**NAGLU (Uncharacterized protein), Gallus gallus [A0A1D5NU78]**

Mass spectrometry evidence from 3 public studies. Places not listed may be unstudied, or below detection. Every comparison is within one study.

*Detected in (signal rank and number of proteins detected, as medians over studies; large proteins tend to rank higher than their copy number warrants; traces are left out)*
- liver | no. 3700 of 5300 (1 study)
- chondrogenic micromass culture | no. 4100 of 5900 (1 study)

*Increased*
- chondrogenic micromass cultures from chicken embryonic limb bud chondroprogenitor cells; day 15 vs day 1 of chondrogenic culture: 5.5× (n=3)
- chondrogenic micromass cultures from chicken embryonic limb bud chondroprogenitor cells; day 6 vs day 1 of chondrogenic culture: 4.5× (n=3)

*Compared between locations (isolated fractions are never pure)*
- Gallus gallus embryo cells; migrasomes (collagen) vs cell body: 1.8× higher (n=3)
- Gallus gallus embryo cells; migrasomes (trypsin) vs cell body: 1.9× higher (n=2)